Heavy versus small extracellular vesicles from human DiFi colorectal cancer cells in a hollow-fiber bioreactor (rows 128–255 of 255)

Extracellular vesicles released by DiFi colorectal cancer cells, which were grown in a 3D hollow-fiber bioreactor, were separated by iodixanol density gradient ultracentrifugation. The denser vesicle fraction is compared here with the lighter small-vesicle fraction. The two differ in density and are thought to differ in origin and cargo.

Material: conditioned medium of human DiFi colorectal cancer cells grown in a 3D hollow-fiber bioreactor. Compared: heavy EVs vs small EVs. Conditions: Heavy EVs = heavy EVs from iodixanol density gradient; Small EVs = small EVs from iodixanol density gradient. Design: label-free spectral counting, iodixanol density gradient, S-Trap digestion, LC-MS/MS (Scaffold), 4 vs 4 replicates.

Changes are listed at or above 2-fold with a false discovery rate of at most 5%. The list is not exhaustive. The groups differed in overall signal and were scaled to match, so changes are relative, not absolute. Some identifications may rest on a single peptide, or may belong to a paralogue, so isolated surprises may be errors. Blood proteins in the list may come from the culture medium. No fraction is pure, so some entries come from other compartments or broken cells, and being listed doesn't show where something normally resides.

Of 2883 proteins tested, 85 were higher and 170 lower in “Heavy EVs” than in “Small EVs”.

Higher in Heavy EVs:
Gene,Accession,Fold,Replicates agreeing
APP,P05067,9.2-fold,4/4
CST3,P01034,8.6-fold,4/4
FTH1,P02794,8.2-fold,4/4
PRDX4,Q13162,8.1-fold,4/4
CTSC,P53634,7.9-fold,4/4
TMEM176B,Q3YBM2,7.9-fold,4/4
RNF13,O43567,7.4-fold,4/4
FTL,P02792,7.3-fold,4/4
CD81,P60033,6.9-fold,4/4
DPP7,Q9UHL4,6.6-fold,4/4
HEXA,P06865,6.3-fold,4/4
TXNRD1,Q16881,6-fold,4/4
GGH,Q92820,6-fold,4/4
TM9SF4,Q92544,5.7-fold,4/4
SERINC3,Q13530,5.3-fold,4/4
ABCB6,Q9NP58,4.4-fold,4/4
TM9SF2,Q99805,4.3-fold,4/4
GLG1,Q92896,3.9-fold,4/4
SYPL1,Q16563,3.8-fold,4/4
FLNB,O75369,3.4-fold,4/4
TMEM30A,Q9NV96,3.4-fold,4/4
GPR155,Q7Z3F1,3.4-fold,4/4
CD63,P08962,3.3-fold,4/4
SPINT2,O43291,3-fold,4/4
NPC1,O15118,2.9-fold,4/4
SYNGR2,O43760,2.9-fold,4/4
ACTN4,O43707,2.9-fold,4/4
LAMP1,P11279,2.6-fold,4/4
TRYP,TRYP,2.5-fold,4/4
TPI1,P60174,2.5-fold,4/4

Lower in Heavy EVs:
Gene,Accession,Fold,Replicates agreeing
BAIAP2,Q9UQB8,9.7-fold,4/4
DTX2,Q86UW9,9.6-fold,4/4
INSR,P06213,9.3-fold,4/4
AP2A2,O94973,9.3-fold,4/4
BAIAP2L1,Q9UHR4,9.2-fold,4/4
RHOG,P84095,9.1-fold,4/4
GRB7,Q14451,9.1-fold,4/4
SHC1,P29353,9.1-fold,4/4
DDAH2,O95865,9-fold,4/4
PLXNA1,Q9UIW2,9-fold,4/4
FABP5,Q01469,8.9-fold,4/4
ALDH1A1,P00352,8.6-fold,4/4
MYO6,Q9UM54,8.6-fold,4/4
SEPTIN7,Q16181,8.3-fold,4/4
EPB41L5,Q9HCM4,8.1-fold,4/4
GNAQ,P50148,7.9-fold,4/4
MVB12A,Q96EY5,7.8-fold,4/4
PTPRJ,Q12913,7.8-fold,4/4
SNTB1,Q13884,7.7-fold,4/4
PEBP1,P30086,7.7-fold,4/4
SEPTIN9,Q9UHD8,7.6-fold,4/4
MITD1,Q8WV92,7.4-fold,4/4
TMPRSS4,Q9NRS4,7.4-fold,4/4
CAB39,Q9Y376,7.4-fold,4/4
TAGLN2,P37802,7-fold,4/4
CRK,P46108,7-fold,4/4
LYN,P07948,7-fold,4/4
CPNE2,Q96FN4,6.9-fold,4/4
EPS8L3,Q8TE67,6.7-fold,4/4
EPHB4,P54760,6.6-fold,4/4
HSPH1,Q92598,6.6-fold,4/4
VSNL1,P62760,6.6-fold,4/4
CYFIP1,Q7L576,6.5-fold,4/4
AP2A1,O95782,6.4-fold,4/4
GSTP1,P09211,6.3-fold,4/4
VPS4A,Q9UN37,6.1-fold,4/4
EPB41L2,O43491,5.9-fold,4/4
SNX33,Q8WV41,5.9-fold,4/4
MYO1D,O94832,5.8-fold,4/4
CEMIP2,Q9UHN6,5.7-fold,4/4
ENPP1,P22413,5.6-fold,4/4
FARP2,O94887,5.6-fold,4/4
EPB41L4B,Q9H329,5.5-fold,4/4
ANXA1,P04083,5.5-fold,4/4
RAB13,P51153,5.4-fold,4/4
PKM,P14618,5.3-fold,4/4
PLXNA2,O75051,5.1-fold,4/4
DIP2B,Q9P265,5.1-fold,4/4
VIL1,P09327,5.1-fold,4/4
GIPC1,O14908,4.9-fold,4/4
IQGAP1,P46940,4.8-fold,4/4
FLOT2,Q14254,4.6-fold,4/4
MINK1,Q8N4C8,4.6-fold,4/4
GNA13,Q14344,4.3-fold,4/4
DLG1,Q12959,4.2-fold,4/4
YWHAH,Q04917,4.2-fold,4/4
EPHB3,P54753,4.2-fold,4/4
SRC,P12931,4.1-fold,4/4
YES1,P07947,3.9-fold,4/4
FAM171A1,Q5VUB5,3.9-fold,4/4
ATP2B4,P23634,3.9-fold,4/4
PGK1,P00558,3.7-fold,4/4
CNP,P09543,3.6-fold,4/4
AKR1C3,P42330,3.4-fold,4/4
YWHAQ,P27348,3.4-fold,4/4
IGF1R,P08069,3.3-fold,4/4
VAV3,Q9UKW4,3.3-fold,4/4
MVB12B,Q9H7P6,3.1-fold,4/4
YWHAB,P31946,2.8-fold,4/4
RAP1B,P61224,2.8-fold,4/4
RALB,P11234,2.8-fold,4/4
ANXA13,P27216,2.6-fold,4/4
YWHAE,P62258,2.6-fold,4/4
EEF1A1,P68104,2.5-fold,4/4
YWHAZ,P63104,2.4-fold,4/4
CASK,O14936,2.3-fold,4/4
BROX,Q5VW32,2.2-fold,4/4
TSPAN8,P19075,2.1-fold,4/4
ACTB,P60709,2-fold,4/4
ACTC1,P68032,2-fold,4/4
CAPN5,O15484,2-fold,4/4

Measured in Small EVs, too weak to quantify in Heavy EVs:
Gene name,Protein id,Replicates detected
PGD,P52209,4/4
STIP1,P31948,4/4
RTKN,Q9BST9,4/4
POF1B,Q8WVV4,4/4
STK24,Q9Y6E0,4/4
SMPDL3B,Q92485,4/4
PTPRG,P23470,4/4
TJP1,Q07157,4/4
RUVBL2,Q9Y230,4/4
TYK2,P29597,4/4
ARHGDIA,P52565,4/4
HGS,O14964,4/4
LRRC57,Q8N9N7,4/4
NCK2,O43639,4/4
IGSF3,O75054,4/4
LCK,P06239,4/4
AHNAK,Q09666,4/4